# Pkp4 (Plakophilin-4), Mus musculus

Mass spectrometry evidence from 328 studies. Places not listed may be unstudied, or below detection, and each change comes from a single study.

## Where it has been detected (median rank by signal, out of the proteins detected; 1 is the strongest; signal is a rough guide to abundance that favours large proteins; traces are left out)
  circle of Willis: #190 of 4000 (1 study)
  MIN6 cells: #360 of 8300 (1 study)
  B cells: #390 of 6000 (1 study)
  thalamus: #590 of 8800 (1 study)
  natural killer cells: #610 of 4600 (1 study)
  Hepa 1-6 cells: #830 of 7800 (1 study)
  glomeruli: #1100 of 9700 (1 study)
  embryo: #1100 of 5700 (1 study)
  head: #1100 of 5800 (1 study)
  prefrontal cortex: #1400 of 5600 (4 studies, 890 to 2600)
  spermatocytes: #1600 of 7000 (1 study)
  dentate gyrus: #1200 of 3800 (2 studies, 800 to 1600)
  mini-oocytes: #1600 of 6000 (1 study)
  striatum: #1600 of 6100 (6 studies, 1200 to 1800)
  thoracic aorta: #1800 of 7900 (1 study)
  hippocampus: #1400 of 4500 (33 studies, middle half 1200 to 1800)
  cecum: #1300 of 4200 (1 study)
  spinal cord: #1500 of 5300 (2 studies, 1500 to 1600)
  hypothalamus: #1700 of 6300 (5 studies, 530 to 2900)
  colon epithelium (Mus musculus with Citrobacter rodentium): #1700 of 6300 (1 study)
  cerebellum: #1500 of 4500 (10 studies, middle half 860 to 1900)
  forebrain: #2000 of 7600 (1 study)
  tail tendon: #1100 of 2300 (1 study)
  kidney tubules: #1800 of 6100 (2 studies, 1700 to 1900)
  cerebral cortex: #1700 of 5000 (13 studies, middle half 1200 to 2100)
  frontal cortex: #1800 of 5400 (2 studies, 1700 to 1900)
  brain: #1800 of 5400 (37 studies, middle half 1100 to 2300)
  nucleus accumbens: #1800 of 5400 (1 study)
  cardiomyocytes: #1900 of 5800 (2 studies, 750 to 3100)
  olfactory bulb: #1800 of 5200 (2 studies, 1700 to 1900)
  full-grown oocytes: #1600 of 3800 (2 studies, 1500 to 1700)
  kidney glomerulus: #2500 of 8800 (1 study)
  colon epithelial cells: #2200 of 6800 (3 studies, 310 to 2500)
  NIH-3T3 cells: #2100 of 6200 (2 studies, 840 to 3400)
  hepatoma cells: #2500 of 8600 (1 study)
  spermatogonia: #2300 of 7300 (1 study)
  kidney: #2100 of 5700 (21 studies, middle half 1500 to 2900)
  glomerulus: #2000 of 5100 (4 studies, 1100 to 2400)
  neural retina: #2200 of 6200 (2 studies, 1900 to 2400)
  retina: #1900 of 4500 (10 studies, middle half 1500 to 2600)
  mixed forebrain culture: #1600 of 3300 (1 study)
  hippocampal neurons: #2400 of 7300 (2 studies, 2200 to 2600)
  pancreatic islets: #2400 of 7200 (4 studies, 1900 to 3300)
  aorta: #1900 of 4400 (3 studies, 500 to 3400)
  podocytes: #2100 of 5500 (2 studies, 1500 to 2800)
  gastruloids: #2100 of 5000 (1 study)
  pancreatic cancer cells: #2500 of 7100 (1 study)
  proximal colon: #2300 of 5900 (1 study)
  E0771 cells: #2300 of 6000 (1 study)
  heart left ventricle: #2200 of 5100 (1 study)
  cerebral microvessels: #1500 of 2300 (1 study)
  lens fiber cells: #1500 of 2400 (1 study)
  submandibular gland: #1900 of 3900 (1 study)
  cultured microglia: #2600 of 7000 (1 study)
  subcutaneous adipose tissue: #2900 of 8700 (1 study)
  ileum: #2400 of 6100 (1 study)
  microglia: #2900 of 8300 (2 studies, 1800 to 3900)
  LM3 cells: #2400 of 5800 (1 study)
  fibroblasts: #2200 of 4800 (1 study)
  Purkinje cells: #1700 of 2600 (1 study)
  muscle: #1900 of 3500 (1 study)
  primary neurons: #3200 of 9200 (1 study)
  brain endothelial cells: #2300 of 4900 (4 studies, 1400 to 2700)
  round spermatids: #2900 of 7000 (1 study)
  cortex: #2200 of 4200 (1 study)
  distal colon: #2700 of 6000 (1 study)
  astrocytes: #2900 of 6800 (2 studies, 1900 to 3900)
  visceral adipose tissue: #3300 of 8700 (1 study)
  lung tumor: #2400 of 4400 (1 study)
  intestinal crypts: #2300 of 4100 (1 study)
  cortical neurons: #2500 of 4900 (5 studies, 440 to 3300)
  lung: #2900 of 6000 (12 studies, middle half 2300 to 3600)
  heart: #2500 of 4300 (10 studies, middle half 2200 to 3400)
  cultured hippocampal neurons: #2500 of 4400 (1 study)
  sublingual gland: #2400 of 3900 (1 study)
  dentate gyrus granule cell layer: #2400 of 3700 (1 study)
  embryonic stem cells: #3000 of 5900 (12 studies, middle half 1800 to 3300)
  blastocyst: #2500 of 4200 (1 study)
  glomerular endothelial cells: #2500 of 4000 (1 study)
  epididymal white adipose tissue: #3300 of 6700 (2 studies, 3000 to 3600)
  hippocampal graft (Homo sapiens with Mus musculus): #3500 of 7600 (1 study)
  colon: #3700 of 8200 (4 studies, 1700 to 4300)
  mesangial cells: #2400 of 3500 (1 study)
  quadriceps muscle: #2700 of 4000 (1 study)
  liver: #3300 of 5800 (24 studies, middle half 2500 to 4100)
  left ventricle: #3100 of 5000 (2 studies, 3000 to 3100)
  embryonic fibroblasts: #3800 of 7700 (6 studies, 360 to 4700)
  pluripotent stem cells: #3700 of 7000 (1 study)
  gastric epithelial cells: #3000 of 4400 (1 study)
  hepatocytes: #3900 of 7700 (2 studies, 3500 to 4400)
  mIMCD-3 cells: #3200 of 5100 (2 studies, 2700 to 3700)
  BV-2 cells: #3800 of 7100 (2 studies, 2600 to 5100)
  adipose tissue: #3700 of 6500 (1 study)
  pancreatic cancer organoids: #3300 of 5100 (1 study)
  brown adipose tissue: #3600 of 6000 (4 studies, 2700 to 3700)
  cortical neurons (Mus musculus with West Nile virus): #3300 of 4800 (1 study)
  dorsal root ganglion: #4400 of 8800 (2 studies, 4100 to 4700)
  intestinal epithelial cells: #4200 of 7300 (1 study)
  Neuro-2a cells: #4300 of 7200 (2 studies, 4200 to 4400)
  gonadal adipose tissue: #4100 of 6400 (1 study)
  MH22a cells: #4100 of 6300 (1 study)
  stomach: #4700 of 7700 (3 studies, 4200 to 5000)
  gonadal white adipocytes: #4700 of 7600 (1 study)
  CD4+ T cells: #4200 of 6100 (1 study)
  CD8+ T cells: #4900 of 7900 (1 study)
  large intestine: #4700 of 7300 (1 study)
  ML-1 cells: #4600 of 7000 (1 study)
  somites: #4900 of 7500 (1 study)
  anterior presomitic mesoderm: #5000 of 7500 (1 study)
  IMG microglial cells: #5500 of 8300 (1 study)
  pancreas: #5500 of 7900 (1 study)
  thymus: #5600 of 8000 (1 study)

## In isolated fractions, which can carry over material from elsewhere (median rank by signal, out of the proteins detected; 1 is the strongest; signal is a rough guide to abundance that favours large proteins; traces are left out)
  brain, membranes: #270 of 3900 (3 studies, 190 to 990)
  spinal cord, insoluble fraction: #320 of 3800 (1 study)
  B16-F1R2 cells, extracellular vesicles: #250 of 1500 (1 study)
  striatum synaptosomes, synaptosomes: #390 of 2500 (1 study)
  hippocampus, synaptic membranes: #420 of 2900 (1 study)
  B16-F1 cells, extracellular vesicles: #310 of 1500 (1 study)
  cerebral cortex, synaptoneurosomes: #780 of 8600 (1 study)
  hippocampus, FACS-sorted mossy fiber synaptosomes: #430 of 2400 (1 study)
  B16-F10 cells, extracellular vesicles: #420 of 1500 (1 study)
  cerebral cortex, synaptic fraction: #440 of 1700 (1 study)
  forebrain, integral membranes: #490 of 1900 (1 study)
  prefrontal cortex, synaptic membranes: #620 of 3100 (1 study)
  hippocampus, synaptosomes: #810 of 4900 (4 studies, 610 to 1600)
  hippocampus, P2 membrane fraction: #630 of 2900 (1 study)
  embryonic stem cells, mitotic chromosomes: #660 of 3100 (1 study)
  pluripotent stem cells, chromatin: #1100 of 5600 (1 study)
  embryonic stem cells, chromatin: #1300 of 7900 (1 study)
  striatum, synaptosomes: #1400 of 7800 (1 study)
  brain, synaptoneurosomes: #1000 of 4300 (1 study)
  cerebral cortex, synaptosomes: #1600 of 6400 (2 studies, 930 to 2200)
  brain and spinal cord, myelin: #1300 of 4400 (1 study)

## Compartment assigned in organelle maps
  plasma membrane: kidney, liver, E14TG2a cells

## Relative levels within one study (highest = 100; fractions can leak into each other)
  brain 100, kidney 75, liver 35
  microglia 100, cultured microglia 51, BV-2 cells 11
  brain 100, kidney 72, liver 39
  brain 100, kidney 54, heart 34, lung 34, down to spleen 20
  dorsal spinal cord 100, dorsal root ganglion 34, sciatic nerve 32, paw skin 31
  fractions of neural stem cells: nucleus 100, whole 43, cytosol 17
  fractions of 4T1 cells: small extracellular vesicles 100, blebbisomes 20, motile vesicles 12, large extracellular vesicles 12, down to 2800 g pellet 5

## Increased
  4 weeks vs 1 week of age, in brain of C57BL/6J mice: 2.1x (n=9)
  CD3/CD28 activation for 24 h vs non-stimulated, empty vector, in primary CD4+ T cells from mice transduced with an empty vector: 2.5x (n=4)
  CD3/CD28 activation for 48 h vs non-stimulated, empty vector, in primary CD4+ T cells from mice transduced with an empty vector: 2.4x (n=4)
  CD3/CD28 stimulation for 48 h vs not stimulated, Foxk1 knockout, in CD8+ T cells from wild-type mice: quantified only in KO 48 h (n=4)
  CRM12 C. rodentium-attached cells (6 dpi) vs uninfected, in EpCAM+ colonic epithelial cells sorted from distal colon of C57BL/6 mice: 1.3x (n=3)
  wild-type Citrobacter rodentium infection vs uninfected, in intestinal epithelial cells isolated from the colon of mice: 1.5x (n=2)
  Foxn1 overexpression vs GFP control, both in normoxia, in cultured mouse keratinocytes co-cultured with dermal fibroblasts: 1.6x
  4 weeks vs 1 week of age, in kidney of C57BL/6J mice: 2.3x (n=10)
  450 mOsm/l medium vs 350 mOsm/l control, both at 37 °C, in quiescent primary lung fibroblasts from mice, grown to confluence in culture: 1.4x (n=2)
  osmotic stress (sucrose 450 mosm/L, 24 h) vs control medium, both mock transfected, in mouse embryonic fibroblast (MEF) cells: 1.9x (n=5)
  hypoxia vs normoxia, wild type, in murine T cells: 2.6x (n=4)

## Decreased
  LPS + IL-4 stimulation vs naive, in primary B cells from mouse lymph nodes, activated in culture: 2.4x (n=3)
  TLR9 ligand added vs none, in wild-type B cells stimulated with anti-IgM and anti-CD40, in splenic CD23+ B cells from mice, purified and stimulated in vitro: 1.5x (n=4)
  TLR9 ligand added vs none, in Rock1 knockout B cells stimulated with anti-IgM and anti-CD40, in splenic CD23+ B cells from mice, purified and stimulated in vitro: 1.6x (n=4)
  24 h of epiblast-like cell induction vs untreated, in mouse embryonic stem cells (E14TG2a) differentiated towards epiblast-like cells: 1.5x (n=4)
  48 h of epiblast-like cell induction vs untreated, in mouse embryonic stem cells (E14TG2a) differentiated towards epiblast-like cells: 2.9x (n=4)
  72 h of epiblast-like cell induction vs untreated, in mouse embryonic stem cells (E14TG2a) differentiated towards epiblast-like cells: 1.8x (n=4)
  epiblast-like cells (48 h differentiation) vs naive embryonic stem cells, both wild type, in epiblast-like cells differentiated for 48 h from mouse J1 embryonic stem cells vs naive mouse J1 embryonic stem cells cultured in 2i/LIF: 1.7x (n=3)
  differentiated enterocyte-like state (Wnt inhibition with IWP-2) vs crypt-like state (Wnt stimulation with CHIR99021), in mini-gut organoids grown from mouse Lgr5+ intestinal stem cells in Matrigel: 2.4x (n=3)
  differentiated (Wnt inhibition, IWP-2) vs crypt-like (Wnt stimulation, CHIR99021), in mini-gut organoids grown in Matrigel from mouse Lgr5+ intestinal stem cells: 2.4x (n=3)
  Nedd4-2 conditional knockout vs control, both on vehicle food, in lungs of adult mice with doxycycline-inducible Nedd4-2 deletion in lung epithelial cells and littermate controls: 1.5x (n=8)
  beta-cell Vps41 knockout vs floxed control, in pancreatic islets of female mice: 1.8x (n=3)
  24 h 2D culture of primary hepatocytes vs whole liver, in primary hepatocytes isolated from liver of adult male C57BL/6NTac mice and 2D-cultured vs liver of adult male C57BL/6NTac mice: quantified only in Liver (n=8)
  Pkp2 conditional knockout vs control, in right ventricle of mice: 1.4x (n=5)
  high-fat diet vs control diet, in visceral white adipose tissue of adult male C57BL/6 mice: 2.9x (n=6)

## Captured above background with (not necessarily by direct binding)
  anti-gephyrin antibody 3B11 pull-down vs control IgG pull-down, in pull-downs with anti-gephyrin or control binders from cortex and hippocampus lysates of adult C57BL/6J mice vs pull-downs with control IgG from cortex and hippocampus lysates of adult C57BL/6J mice: quantified only in 3B11 antibody (n=3, technical repeats)
  anti-gephyrin DARPin-hFc 27G2 pull-down vs control DARPin E3_5-hFc pull-down, in pull-downs with anti-gephyrin or control binders from cortex and hippocampus lysates of adult C57BL/6J mice: quantified only in DARPin 27G2 (n=3, technical repeats)
  FLNc d18-21 pull-down vs FLNc d1-3 pull-down, in pull-downs with recombinant human FLNc domains from lysates of differentiated mouse C2 myotubes: quantified only in FLNc d18-21 bait (n=5)
  PSD95 turboID vs no turboID, in streptavidin pull-downs of biotinylated proteins from mouse cortical neurons: 2.6x (n=2)
  EU-labelled vs no-EU control, 0 h of NANOG degradation, in EU-RNA click-chemistry pull-downs from mouse embryonic stem cells: quantified only in EU 0 h (n=3)
  EU-labelled vs no-EU control, 2 h of NANOG degradation, in EU-RNA click-chemistry pull-downs from mouse embryonic stem cells: quantified only in EU 2 h (n=3)
  EU-labelled vs no-EU control, 6 h of NANOG degradation, in EU-RNA click-chemistry pull-downs from mouse embryonic stem cells: quantified only in EU 6 h (n=3)
  cilia-targeted BioID2 vs BioID2 alone, both wild type, in streptavidin pull-downs from biotin-labelled mouse IMCD3 cells: 2.1x (n=6, technical repeats)
  GR ChIP vs IgG ChIP, low-fat diet, in anti-GR chromatin pull-downs from liver of mice on a low-fat diet vs anti-IgG chromatin pull-downs from liver of mice on a low-fat diet: quantified only in LF GR (n=3)
  GR ChIP vs IgG ChIP, high-fat diet, in anti-GR chromatin pull-downs from liver of mice on a high-fat diet vs anti-IgG chromatin pull-downs from liver of mice on a high-fat diet: quantified only in HF GR (n=3)
  TRF2 ChIP vs IgG ChIP, in ChIP pull-downs of crosslinked chromatin from mouse liver: 2.7x (n=4)
  wild-type Cplx4 peptide pull-down vs SNARE-binding-deficient mutant Cplx4 peptide pull-down, in Cplx4 peptide affinity purifications from detergent extracts of adult mouse retina: 2.1x (n=6, technical repeats)
  PSD-targeted TurboID vs no TurboID, in streptavidin pull-downs from somatosensory cortex of Tlx3-Cre mice (layer 5 IT neurons): 2.7x (n=2)
  PSD-targeted TurboID vs cytoplasmic TurboID, in streptavidin pull-downs from somatosensory cortex of Tlx3-Cre mice (layer 5 IT neurons): 3x (n=3)
  PSD-targeted TurboID vs no TurboID, in streptavidin pull-downs from somatosensory cortex of Sim1-Cre mice (layer 5 PT neurons): quantified only in Sim1 PSD (n=2)
  PSD-targeted TurboID vs cytoplasmic TurboID, in streptavidin pull-downs from somatosensory cortex of Sim1-Cre mice (layer 5 PT neurons): 2.4x (n=3)
  Anxa1-Cre APEX2 pull-down vs Cre-negative control, Lrrk2 G2019S vehicle, in streptavidin pull-downs of APEX2-biotinylated proteins from the striatum of adult mice with Anxa1-Cre-targeted dopamine axons: 6.2x (n=3)

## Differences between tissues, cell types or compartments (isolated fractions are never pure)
  MoVes vs small EVs, in extracellular vesicles from mouse 4T1 breast cancer cells: 6.2x lower (n=3)
  cerebellum vs hippocampus, males, in Mus musculus synaptic membranes: 2.3x lower (n=4)
  dorsal spinal cord vs dorsal root ganglia, in Mus musculus: 3x higher (n=6)
  kidney vs brain, in Mus musculus: 1.3x lower (n=2)
  kidney vs brain, in Mus musculus: 1.4x lower (n=2)
  kidney vs liver, ZT4, in Mus musculus nuclear extract: 3x higher (n=3)
  kidney vs liver, ZT7, in Mus musculus nuclear extract: 4.3x higher (n=3)
  kidney vs liver, ZT10, in Mus musculus nuclear extract: 3.6x higher (n=3)
  liver vs brain, in Mus musculus: 2.8x lower (n=2)
  liver vs brain, in Mus musculus: 2.6x lower (n=2)
  lung vs liver, ZT10, in Mus musculus nuclear extract: 2.5x higher (n=3)
  nucleus vs whole cell input, in mouse neural stem cells: 2.3x higher (n=4)
  nucleus vs cytosol, in mouse neural stem cells: 5.8x higher (n=4)
  podocytes vs endothelial cells, in Mus musculus: 2.8x higher (n=5)

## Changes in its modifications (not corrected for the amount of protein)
  S1090 phosphorylation (Q68FH0): pilocarpine-induced status epilepticus vs mock treatment, both 24 h after, diazepam given to both, in hippocampus of adult male C57BL/6N mice: 1.3x lower (n=4)
  S220 phosphorylation (Q68FH0): Ybx1 shRNA knockdown vs non-targeting shRNA, in mouse Ba/F3 pro-B cells expressing JAK2 V617F: 1.9x higher (n=4)
  S220 phosphorylation (UID45252): 1 Gy X-rays vs unirradiated, 5 min after irradiation, in mouse IB10 embryonic stem cells: 5.1x higher (n=6)
  S246 phosphorylation (Q68FH0): pilocarpine-induced status epilepticus vs mock treatment, both 24 h after, diazepam given to both, in hippocampus of adult male C57BL/6N mice: 1.3x lower (n=4)
  S272 phosphorylation (Q68FH0): EPO vs untreated, wild-type JAK2, in mouse Ba/F3 pro-B cells expressing JAK2: 1.9x lower (n=4)
  S272 phosphorylation (Q68FH0): MEK inhibitor vs DMSO, in mouse Ba/F3 pro-B cells expressing JAK2 V617F: quantified only in DMSO (n=4)
  S272 phosphorylation (Q68FH0): Ybx1 shRNA knockdown vs non-targeting shRNA, in mouse Ba/F3 pro-B cells expressing JAK2 V617F: 1.6x higher (n=4)
  S280 phosphorylation (Q68FH0): EPO vs untreated, wild-type JAK2, in mouse Ba/F3 pro-B cells expressing JAK2: 2.1x lower (n=4)
  S280 phosphorylation (Q68FH0): Ybx1 shRNA knockdown vs non-targeting shRNA, in mouse Ba/F3 pro-B cells expressing JAK2 V617F: 1.8x higher (n=4)
  S280 phosphorylation (Q68FH0): 450 mOsm/l medium vs 350 mOsm/l control, both at 37 °C, in quiescent primary lung fibroblasts from mice, grown to confluence in culture: 1.3x higher (n=2)
  S280 phosphorylation (Q68FH0): p38a deletion (4-hydroxytamoxifen) vs ethanol vehicle, in mouse mammary tumour cells with a conditional p38a (Mapk14) allele, SILAC-labelled cultures, phosphopeptide-enriched: 2.9x lower (n=7)
  S289 phosphorylation (Q68FH0): TrkC D240A;D242A knock-in vs wild type, in cortex of 4-6 week-old mice: 1.6x higher (n=4)
  S313 phosphorylation (Q68FH0): day 3 vs day 1 after plating, Erk1 R84H, in mouse NIH3T3 cell clones stably expressing human Erk1: 1.9x lower (n=3)
  S313 phosphorylation (Q68FH0): BVD-523 vs no inhibitor, Erk1 R84S, day 3, in mouse NIH3T3 cell clones stably expressing human Erk1: 2.6x lower (n=3)
  S335 phosphorylation (Q68FH0): TrkC D240A;D242A knock-in vs wild type, in cortex of 4-6 week-old mice: 1.5x lower (n=4)
  S335 phosphorylation (Q68FH0): 450 mOsm/l medium vs 350 mOsm/l control, both at 37 °C, in quiescent primary lung fibroblasts from mice, grown to confluence in culture: 1.4x higher (n=2)
  S336 phosphorylation (Q68FH0): TNF vs untreated, both insulin-stimulated, in mouse 3T3-L1 adipocytes differentiated in culture: 1.7x higher (n=4)
  S405 phosphorylation (Q68FH0): TrkC D240A;D242A knock-in vs wild type, in cortex of 4-6 week-old mice: 1.4x lower (n=4)
  S405 phosphorylation (Q68FH0): low dose SKF vs vehicle, in striatum of mice: 7.9x higher (n=4)
  S446 phosphorylation (Q68FH0): TrkC D240A;D242A knock-in vs wild type, in cortex of 4-6 week-old mice: 1.3x higher (n=4)
  S446 phosphorylation (Q68FH0): ErbB2 knock-in with ERRα knockout vs wild type, in hearts of 15-week-old male FVB mice: quantified only in KI:KO (n=5)
  S509 phosphorylation (Q68FH0): 30 min of epiblast-like cell induction vs untreated, in mouse embryonic stem cells (E14TG2a) differentiated towards epiblast-like cells: 4.3x higher (n=4)
  S509 phosphorylation (Q68FH0): 1 h of epiblast-like cell induction vs untreated, in mouse embryonic stem cells (E14TG2a) differentiated towards epiblast-like cells: 3.1x higher (n=4)
  S509 phosphorylation (Q68FH0): 4OHT induction of cRAF-ErT2 (2 h) vs non-induced, both with DMSO, in Erk1-knockout, Erk2-null mouse embryonic stem cells expressing analogue-sensitive Erk2 Q103A and inducible cRAF-ErT2: 1.8x higher (n=3)
  S509 phosphorylation (Q68FH0): 1-NM-PP1 vs DMSO pretreatment, both with 4OHT induction, in Erk1-knockout, Erk2-null mouse embryonic stem cells expressing analogue-sensitive Erk2 Q103A and inducible cRAF-ErT2: 1.8x lower (n=3)
  S511 phosphorylation (Q68FH0): 4OHT induction of cRAF-ErT2 (2 h) vs non-induced, both with DMSO, in Erk1-knockout, Erk2-null mouse embryonic stem cells expressing analogue-sensitive Erk2 Q103A and inducible cRAF-ErT2: 1.7x higher (n=3)
  S511 phosphorylation (Q68FH0): 1-NM-PP1 vs DMSO pretreatment, both with 4OHT induction, in Erk1-knockout, Erk2-null mouse embryonic stem cells expressing analogue-sensitive Erk2 Q103A and inducible cRAF-ErT2: 1.6x lower (n=3)
  S75 phosphorylation (Q68FH0): day 3 vs day 1 after plating, Erk1 R84H, in mouse NIH3T3 cell clones stably expressing human Erk1: 3.2x lower (n=3)
  T131+S132 phosphorylation (Q68FH0): TrkC D240A;D242A knock-in vs wild type, in cortex of 4-6 week-old mice: 1.3x lower (n=4)
  T282 phosphorylation (Q68FH0): 32 °C vs 37 °C, both in 350 mOsm/l medium, in quiescent primary lung fibroblasts from mice, grown to confluence in culture: 1.5x higher (n=2)
  Y1114 phosphotyrosine (Q68FH0): Fgfr2 lacking exon 18 vs full-length Fgfr2, in mouse NMuMG mammary epithelial cells stably expressing the indicated construct: 2.4x higher (n=3)
  Y1115 phosphotyrosine (Q68FH0): Fgfr2 lacking exon 18 vs full-length Fgfr2, in mouse NMuMG mammary epithelial cells stably expressing the indicated construct: 2.3x higher (n=3)
  Y1137 phosphotyrosine (Q68FH0): Fgfr2 lacking exon 18 vs full-length Fgfr2, in mouse NMuMG mammary epithelial cells stably expressing the indicated construct: quantified only in Fgfr2-FL (n=3)
  Y1141 phosphotyrosine (Q68FH0): Fgfr2 lacking exon 18 vs full-length Fgfr2, in mouse NMuMG mammary epithelial cells stably expressing the indicated construct: 4.9x higher (n=3)
  Y1154 phosphotyrosine (Q68FH0): Fgfr2 lacking exon 18 vs full-length Fgfr2, in mouse NMuMG mammary epithelial cells stably expressing the indicated construct: 3x higher (n=3)
  Y1170 phosphotyrosine (Q68FH0): Fgfr2 lacking exon 18 vs full-length Fgfr2, in mouse NMuMG mammary epithelial cells stably expressing the indicated construct: 3.6x higher (n=3)
  Y223 phosphotyrosine (Q68FH0): Fgfr2 lacking exon 18 vs full-length Fgfr2, in mouse NMuMG mammary epithelial cells stably expressing the indicated construct: 3.5x lower (n=3)
  Y414 phosphotyrosine (Q68FH0): Fgfr2 lacking exon 18 vs full-length Fgfr2, in mouse NMuMG mammary epithelial cells stably expressing the indicated construct: 6.7x lower (n=3)
  Y442 phosphotyrosine (Q68FH0): Fgfr2 lacking exon 18 vs full-length Fgfr2, in mouse NMuMG mammary epithelial cells stably expressing the indicated construct: 2x lower (n=3)
  Y464 phosphotyrosine (Q68FH0): Fgfr2 lacking exon 18 vs full-length Fgfr2, in mouse NMuMG mammary epithelial cells stably expressing the indicated construct: 2x lower (n=3)
  Y477 phosphotyrosine (Q68FH0): Fgfr2 lacking exon 18 vs full-length Fgfr2, in mouse NMuMG mammary epithelial cells stably expressing the indicated construct: 3.6x lower (n=3)
  Y481 phosphotyrosine (Q68FH0): Fgfr2 lacking exon 18 vs full-length Fgfr2, in mouse NMuMG mammary epithelial cells stably expressing the indicated construct: 2.3x higher (n=3)